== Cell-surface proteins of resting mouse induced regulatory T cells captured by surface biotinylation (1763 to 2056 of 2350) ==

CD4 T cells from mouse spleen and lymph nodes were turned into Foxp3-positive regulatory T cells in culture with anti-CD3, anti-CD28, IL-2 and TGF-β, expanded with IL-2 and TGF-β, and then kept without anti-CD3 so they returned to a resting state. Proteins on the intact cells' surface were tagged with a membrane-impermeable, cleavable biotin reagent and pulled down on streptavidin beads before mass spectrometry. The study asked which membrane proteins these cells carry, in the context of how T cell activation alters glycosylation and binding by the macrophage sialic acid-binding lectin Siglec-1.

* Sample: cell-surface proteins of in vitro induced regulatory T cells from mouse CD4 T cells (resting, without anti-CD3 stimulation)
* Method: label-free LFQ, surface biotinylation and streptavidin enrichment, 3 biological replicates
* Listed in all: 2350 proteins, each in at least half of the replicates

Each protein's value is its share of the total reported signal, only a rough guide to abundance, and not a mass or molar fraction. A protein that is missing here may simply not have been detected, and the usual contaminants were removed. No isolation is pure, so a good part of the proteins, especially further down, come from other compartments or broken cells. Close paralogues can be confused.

* Huwe1 | 48 ppm, annotated in: cytoplasm and nucleus
* Eml3 | 48 ppm, annotated in: cytoplasm and cytoskeleton
* Seh1l | 48 ppm, annotated in: chromosome and centromere
* Nxf1 | 47 ppm, annotated in: nucleus and nucleoplasm
* Yme1l1 | 47 ppm, annotated in: mitochondrion
* Ppp6c | 47 ppm, annotated in: mitochondrion and cytoplasm
* Dcaf1 | 47 ppm, annotated in: cytoplasm and nucleus
* Acadsb | 47 ppm, annotated in: mitochondrion
* Kmt2a | 47 ppm, annotated in: nucleus
* Ube2o | 47 ppm, annotated in: cytoplasm and nucleus
* Toe1 | 47 ppm, annotated in: nucleus and nucleolus
* Nup133 | 47 ppm, annotated in: nucleus and nuclear pore complex
* Rab4b | 47 ppm, annotated in: cell membrane and early endosome membrane
* Hdac3 | 47 ppm, annotated in: nucleus and chromosome
* Map4k1 | 47 ppm
* Shcbp1 | 46 ppm, annotated in: midbody and cytoplasm
* Fsd1l | 46 ppm
* Atp6v1a | 46 ppm, annotated in: cytoplasm and cytosol
* Eif4a3 | 46 ppm, annotated in: nucleus and cytoplasm
* Ubxn7 | 46 ppm, annotated in: nucleus
* Vamp3/Vamp2 | 46 ppm, annotated in: early endosome membrane and recycling endosome membrane
* Dlat | 46 ppm, annotated in: mitochondrion
* Gtf2f1 | 46 ppm, annotated in: nucleus
* Aacs | 46 ppm, annotated in: cytoplasm and cytosol
* Trim34a/Trim34b | 46 ppm, annotated in: cytoplasm and mitochondrion
* Znf22 | 46 ppm, annotated in: nucleus
* Ppil2 | 46 ppm, annotated in: nucleus
* Yars1 | 46 ppm, annotated in: cytoplasm and nucleus
* Hmga1 | 45 ppm, annotated in: nucleus and chromosome
* Lrrc59 | 45 ppm, annotated in: microsome membrane and endoplasmic reticulum
* Fam234a | 45 ppm, annotated in: membrane
* Fxr2 | 45 ppm, annotated in: cytoplasm and cytoplasmic ribonucleoprotein granule
* Mettl26 | 45 ppm
* Carmil2 | 45 ppm, annotated in: cytoplasm and cytoskeleton
* Calhm2 | 45 ppm, annotated in: cell membrane
* Bri3bp | 45 ppm, annotated in: mitochondrion
* Tgs1 | 45 ppm, annotated in: cytoplasm and nucleus
* Cdk13 | 45 ppm, annotated in: nucleus
* Srsf9 | 45 ppm, annotated in: nucleus
* Rel | 45 ppm, annotated in: nucleus
* Acot8 | 44 ppm, annotated in: peroxisome
* Lrch4 | 44 ppm, annotated in: cell membrane
* Exoc1 | 44 ppm, annotated in: midbody and midbody ring
* Zyx | 44 ppm, annotated in: cytoplasm and cytoskeleton
* Sema4b | 44 ppm, annotated in: membrane
* Cyc1 | 44 ppm, annotated in: mitochondrion
* Gtf2i | 44 ppm, annotated in: cytoplasm and nucleus
* Scp2 | 44 ppm, annotated in: cytoplasm and peroxisome
* Htatsf1 | 44 ppm, annotated in: nucleus and chromosome
* Uncharacterized protein FLJ45252 homolog (Q6PIU9) | 44 ppm
* Gzmc | 44 ppm, annotated in: cytolytic granule
* Fip1l1 | 44 ppm, annotated in: nucleus
* Mrps22 | 44 ppm, annotated in: mitochondrion
* Eif2b3 | 44 ppm
* Zw10 | 44 ppm, annotated in: cytoplasm and endoplasmic reticulum
* Dpp3 | 44 ppm, annotated in: cytoplasm and cytosol
* Sec61b | 44 ppm, annotated in: endoplasmic reticulum
* Cxxc1 | 44 ppm, annotated in: nucleus
* Sumo1 | 44 ppm, annotated in: nucleus and cytoplasm
* Ndufv2 | 43 ppm, annotated in: mitochondrion
* Hsdl2 | 43 ppm, annotated in: peroxisome and mitochondrion
* Mogs | 43 ppm, annotated in: endoplasmic reticulum
* Rhot1 | 43 ppm, annotated in: mitochondrion
* Eif3k | 43 ppm, annotated in: nucleus and cytoplasm
* Gemin5 | 43 ppm, annotated in: nucleus and nucleoplasm
* Tecpr1 | 43 ppm, annotated in: cytoplasmic vesicle and autophagosome membrane
* Mtfr1l | 43 ppm, annotated in: mitochondrion
* Rasa2 | 43 ppm, annotated in: cell membrane
* Smc3 | 43 ppm, annotated in: nucleus and chromosome
* Ptrh2 | 43 ppm, annotated in: mitochondrion
* Sec11a | 43 ppm, annotated in: endoplasmic reticulum
* Eif2b5 | 43 ppm, annotated in: cytoplasm and cytosol
* Dhrs1 | 43 ppm, annotated in: endoplasmic reticulum
* Oga | 42 ppm, annotated in: cytoplasm and nucleus
* Hdgfl3 | 42 ppm, annotated in: nucleus
* G3bp1 | 42 ppm, annotated in: cytoplasm and cytosol
* Gnl3l | 42 ppm, annotated in: nucleus and nucleolus
* Gatd3 | 42 ppm, annotated in: mitochondrion
* Dpm1 | 42 ppm, annotated in: endoplasmic reticulum
* Selenof | 42 ppm, annotated in: endoplasmic reticulum
* Ube2j1 | 42 ppm, annotated in: endoplasmic reticulum
* Ctdp1 | 42 ppm, annotated in: nucleus and cytoplasm
* Twf1 | 42 ppm, annotated in: cytoplasm and cytoskeleton
* Raver1 | 42 ppm, annotated in: nucleus and cytoplasm
* Rcbtb1 | 42 ppm, annotated in: nucleus
* Kif22 | 42 ppm, annotated in: nucleus and cytoplasm
* Pcyox1 | 42 ppm, annotated in: lysosome
* Prpf38b | 41 ppm, annotated in: nucleus
* Slc12a6 | 41 ppm, annotated in: cell membrane and basolateral cell membrane
* Smap2 | 41 ppm, annotated in: cytoplasm
* Tmed5 | 41 ppm, annotated in: endoplasmic reticulum and Golgi
* Actn1 | 41 ppm, annotated in: cytoplasm and cytoskeleton
* Nr3c1 | 41 ppm, annotated in: cytoplasm and nucleus
* Csnk1a1 | 41 ppm, annotated in: cytoplasm and cytoskeleton
* Znf281 | 41 ppm, annotated in: nucleus
* Dpp9 | 41 ppm, annotated in: cytoplasm and cytosol
* Atp13a1 | 41 ppm, annotated in: endoplasmic reticulum
* Emc3 | 41 ppm, annotated in: endoplasmic reticulum
* Cdca2 | 41 ppm, annotated in: nucleus
* Larp4 | 41 ppm, annotated in: cytoplasm and stress granule
* Iap | 41 ppm
* Ppp1r12a | 41 ppm, annotated in: cytoplasm and cytoskeleton
* Eps15l1 | 41 ppm, annotated in: cell membrane and nucleus
* Bcl2l13 | 41 ppm, annotated in: mitochondrion
* Rock2 | 41 ppm, annotated in: cytoplasm and cell membrane
* Rbmxl1/Rbmx | 40 ppm, annotated in: nucleus
* Ddx50 | 40 ppm, annotated in: nucleus and nucleolus
* Pdlim2 | 40 ppm, annotated in: cytoplasm and cytoskeleton
* Prmt9 | 40 ppm, annotated in: cytoplasm
* Dip2b | 40 ppm, annotated in: cell projection and dendrite
* Pde2a | 40 ppm, annotated in: cytoplasm and mitochondrion
* Ino80b | 40 ppm, annotated in: nucleus and nucleolus
* Igf2r | 40 ppm, annotated in: Golgi and endosome membrane
* Tbl2 | 40 ppm
* Trip13 | 40 ppm
* Sgpp1 | 39 ppm, annotated in: endoplasmic reticulum and cell membrane
* Plcl2 | 39 ppm, annotated in: cytoplasm
* Apoo | 39 ppm, annotated in: mitochondrion and endoplasmic reticulum
* Tesc | 39 ppm, annotated in: nucleus and cytoplasm
* Gzmb | 39 ppm, annotated in: secreted and cytolytic granule
* Emc1 | 39 ppm, annotated in: endoplasmic reticulum
* Zcchc7 | 39 ppm, annotated in: nucleus and nucleolus
* Glod4 | 39 ppm, annotated in: mitochondrion
* Rbm8a | 39 ppm, annotated in: nucleus and cytoplasm
* Bag1 | 39 ppm, annotated in: nucleus and cytoplasm
* Nmt2 | 39 ppm, annotated in: cytoplasm and membrane
* Psme3 | 39 ppm, annotated in: nucleus and cytoplasm
* Unc13d | 39 ppm, annotated in: cytoplasm and membrane
* Card6 | 39 ppm
* Gtf2f2 | 39 ppm, annotated in: nucleus
* Kif15 | 39 ppm, annotated in: cytoplasm and cytoskeleton
* Hibch | 39 ppm, annotated in: mitochondrion
* Setd1a | 39 ppm, annotated in: nucleus and chromosome
* Top2b | 39 ppm, annotated in: nucleus and nucleolus
* Zcchc9 | 39 ppm, annotated in: nucleus and nucleolus
* Dpf2 | 39 ppm, annotated in: nucleus and cytoplasm
* Spr | 39 ppm, annotated in: cytoplasm
* Tbc1d15 | 39 ppm, annotated in: cytoplasm
* Rrm2 | 38 ppm, annotated in: cytoplasm and nucleus
* Mif | 38 ppm, annotated in: secreted and cytoplasm
* Ccdc51 | 38 ppm, annotated in: mitochondrion
* Mta1 | 38 ppm, annotated in: nucleus and cytoplasm
* Jak3 | 38 ppm, annotated in: endomembrane system and cytoplasm
* Nt5c3b | 38 ppm, annotated in: cytoplasm
* Tut7 | 38 ppm, annotated in: cytoplasm
* Atp5po | 38 ppm, annotated in: mitochondrion
* Uba6 | 38 ppm
* Dhrs7b | 38 ppm, annotated in: endoplasmic reticulum
* Ubr2 | 38 ppm, annotated in: nucleus and chromosome
* Eif2a | 38 ppm
* Strbp | 38 ppm, annotated in: cytoplasm and cytoskeleton
* Supt16h | 38 ppm, annotated in: nucleus and chromosome
* Nop14 | 38 ppm, annotated in: nucleus and nucleolus
* Usp47 | 38 ppm, annotated in: cytoplasm
* Sorcs2 | 38 ppm, annotated in: cell membrane and cell projection
* Chaf1b | 38 ppm, annotated in: nucleus and cytoplasm
* Ermp1 | 38 ppm, annotated in: endoplasmic reticulum
* Mesd | 38 ppm, annotated in: endoplasmic reticulum
* Atxn2l | 37 ppm, annotated in: membrane and cytoplasm
* Parp9 | 37 ppm, annotated in: cytoplasm and cytosol
* Pold2 | 37 ppm, annotated in: nucleus
* Tbl3 | 37 ppm, annotated in: nucleus and nucleolus
* Nploc4 | 37 ppm, annotated in: cytoplasm and cytosol
* Scaf11 | 37 ppm
* Prdm10 | 37 ppm, annotated in: nucleus
* Hadh | 37 ppm, annotated in: mitochondrion and nucleus
* Fkbp3 | 37 ppm, annotated in: nucleus
* Cmtr1 | 36 ppm, annotated in: nucleus
* Hpf1 | 36 ppm, annotated in: chromosome and nucleus
* Lpcat3 | 36 ppm, annotated in: endoplasmic reticulum
* Lcp2 | 36 ppm, annotated in: cytoplasm
* Usp16 | 36 ppm, annotated in: nucleus and cytoplasm
* Timm44 | 36 ppm, annotated in: mitochondrion
* Rassf2 | 36 ppm, annotated in: nucleus and cytoplasm
* Nub1 | 36 ppm, annotated in: nucleus
* Lancl2 | 36 ppm, annotated in: nucleus and cytoplasm
* Aco1 | 36 ppm, annotated in: cytoplasm and cytosol
* Stxbp3 | 36 ppm, annotated in: cytoplasm and cytosol
* Itga2 | 36 ppm, annotated in: membrane
* Ipo9 | 36 ppm, annotated in: cytoplasm and nucleus
* Ube2d3/Ube2d2/Ube2d2b/… | 36 ppm, annotated in: cell membrane and endosome membrane
* Ivd | 35 ppm, annotated in: mitochondrion
* Hnrnpc | 35 ppm, annotated in: nucleus
* Trim25 | 35 ppm, annotated in: cytoplasm and stress granule
* Psmd7 | 35 ppm
* Macroh2a1 | 35 ppm, annotated in: nucleus and chromosome
* Plekha2 | 35 ppm, annotated in: cytoplasm and cell membrane
* Arid1a | 35 ppm, annotated in: nucleus
* Nemf | 35 ppm, annotated in: cytoplasm and cytosol
* Strn3 | 35 ppm, annotated in: cytoplasm and membrane
* Il17ra | 35 ppm, annotated in: cell membrane
* H2-Aa | 35 ppm, annotated in: membrane
* Myef2 | 35 ppm, annotated in: nucleus
* Inpp4b | 35 ppm
* Dnttip2 | 35 ppm, annotated in: nucleus and nucleolus
* Snrpa1 | 35 ppm, annotated in: nucleus
* Glrx5 | 35 ppm, annotated in: mitochondrion
* Snw1 | 35 ppm, annotated in: nucleus
* Nek9 | 34 ppm, annotated in: cytoplasm and nucleus
* Abcb7 | 34 ppm, annotated in: mitochondrion
* Ankhd1 | 34 ppm
* Tcrg-C2 | 34 ppm, annotated in: membrane
* Pola1 | 34 ppm, annotated in: nucleus and cytoplasm
* Drg2 | 34 ppm, annotated in: nucleus and cytoplasm
* Tsfm | 34 ppm, annotated in: mitochondrion
* Cox5b | 34 ppm, annotated in: mitochondrion
* Csnk1d/Csnk1e | 34 ppm, annotated in: cytoplasm and nucleus
* Pdlim1 | 34 ppm, annotated in: cytoplasm and cytoskeleton
* Naa16 | 34 ppm
* Chordc1 | 34 ppm
* Znf622 | 34 ppm, annotated in: cytoplasm and nucleus
* Srcap | 34 ppm
* Grpel1 | 34 ppm, annotated in: mitochondrion
* Plxna1 | 34 ppm, annotated in: cell membrane
* Nenf | 34 ppm, annotated in: secreted and extracellular space
* Arfgap2 | 34 ppm, annotated in: cytoplasm and Golgi
* Gpaa1 | 34 ppm, annotated in: endoplasmic reticulum
* Parn | 33 ppm, annotated in: nucleus and cytoplasm
* Adck1 | 33 ppm, annotated in: mitochondrion
* Tram1 | 33 ppm, annotated in: endoplasmic reticulum
* Isg20 | 33 ppm, annotated in: nucleus and nucleolus
* Gemin4 | 33 ppm
* Traf6 | 33 ppm, annotated in: cytoplasm and cell cortex
* Cwf19l2 | 33 ppm
* Ethe1 | 33 ppm, annotated in: cytoplasm and nucleus
* Skic3 | 33 ppm, annotated in: cytoplasm and nucleus
* Exog | 33 ppm, annotated in: mitochondrion
* Tubgcp3 | 33 ppm, annotated in: cytoplasm and cytoskeleton
* Nav1 | 33 ppm, annotated in: cytoplasm and cytoskeleton
* Nol7 | 33 ppm, annotated in: nucleus and nucleolus
* Denr | 33 ppm, annotated in: cytoplasm
* Ufm1 | 33 ppm, annotated in: nucleus and cytoplasm
* Aaas | 32 ppm, annotated in: nucleus and nuclear pore complex
* Rnf40 | 32 ppm, annotated in: nucleus
* Bphl | 32 ppm, annotated in: mitochondrion
* Mettl25b | 32 ppm, annotated in: membrane
* Adnp | 32 ppm, annotated in: nucleus and chromosome
* Taf3 | 32 ppm, annotated in: nucleus
* Adar | 32 ppm, annotated in: cytoplasm and nucleus
* Gsdma/Gsdma3/Gsdma2 | 32 ppm, annotated in: cytoplasm and perinuclear region
* Bcat2 | 32 ppm, annotated in: mitochondrion
* Ppip5k2 | 32 ppm, annotated in: cytoplasm and cytosol
* Gorasp2 | 32 ppm, annotated in: Golgi and endoplasmic reticulum
* Sfr1 | 32 ppm, annotated in: nucleus
* Coil | 32 ppm, annotated in: nucleus and cajal body
* Ilvbl | 32 ppm, annotated in: endoplasmic reticulum
* Mrpl24 | 32 ppm, annotated in: mitochondrion
* Exosc2 | 31 ppm, annotated in: cytoplasm and nucleus
* Urb1 | 31 ppm, annotated in: nucleus and nucleolus
* Rraga/Rragb | 31 ppm, annotated in: cytoplasm and nucleus
* Ltv1 | 31 ppm
* Znf865 | 31 ppm, annotated in: nucleus
* Slc25a13 | 31 ppm, annotated in: mitochondrion
* Cnpy4 | 31 ppm, annotated in: secreted
* Mrpl22 | 31 ppm, annotated in: mitochondrion
* Taf4 | 31 ppm
* Baz1a | 31 ppm, annotated in: nucleus
* Gfm1 | 30 ppm, annotated in: mitochondrion
* Repin1 | 30 ppm, annotated in: nucleus and cytoplasm
* G3bp2 | 30 ppm, annotated in: cytoplasm and stress granule
* Letm1 | 30 ppm, annotated in: mitochondrion
* Git1 | 30 ppm, annotated in: cytoplasm and presynapse
* Sec62 | 30 ppm, annotated in: endoplasmic reticulum
* Pdk1 | 30 ppm, annotated in: mitochondrion
* Tgfbr2 | 30 ppm, annotated in: cell membrane and membrane raft
* Acsl1 | 30 ppm, annotated in: mitochondrion and peroxisome
* Taf5 | 30 ppm, annotated in: nucleus
* Sfxn2 | 29 ppm, annotated in: mitochondrion
* Xpnpep1 | 29 ppm, annotated in: cytoplasm and cytosol
* Cirbp | 29 ppm, annotated in: nucleus and nucleoplasm
* Ddx49 | 29 ppm, annotated in: nucleus and nucleolus
* Lmna | 29 ppm, annotated in: nucleus and nucleoplasm
* Mcts1/Mcts2 | 29 ppm, annotated in: cytoplasm
* Akap9 | 29 ppm, annotated in: Golgi and cytoplasm
* Etfdh | 29 ppm, annotated in: mitochondrion
* Fkbp15 | 29 ppm, annotated in: cytoplasm and cell projection
* Gars1 | 29 ppm, annotated in: cytoplasm and mitochondrion
* Raly | 29 ppm, annotated in: nucleus
* Pik3r4 | 29 ppm, annotated in: late endosome and cytoplasmic vesicle
* Dcaf5 | 29 ppm
* Arl5a/Arl5b/Arl5c | 29 ppm
* Ube2g2 | 29 ppm, annotated in: endoplasmic reticulum and lipid droplet
* Man2b1 | 29 ppm, annotated in: lysosome
* Cdk1 | 29 ppm, annotated in: nucleus and cytoplasm
* Mapk14 | 29 ppm, annotated in: cytoplasm and nucleus
* Nomo1 | 28 ppm, annotated in: endoplasmic reticulum
* Golgb1 | 28 ppm
* Hdgfl2 | 28 ppm, annotated in: cytoplasm and nucleus
* Glrx | 28 ppm, annotated in: cytoplasm
* Scin | 28 ppm, annotated in: cytoplasm and cytoskeleton
* Naxd | 28 ppm, annotated in: mitochondrion
* Gimap9 | 28 ppm
* Stxbp2 | 28 ppm
* Nucb1 | 28 ppm, annotated in: Golgi and cytoplasm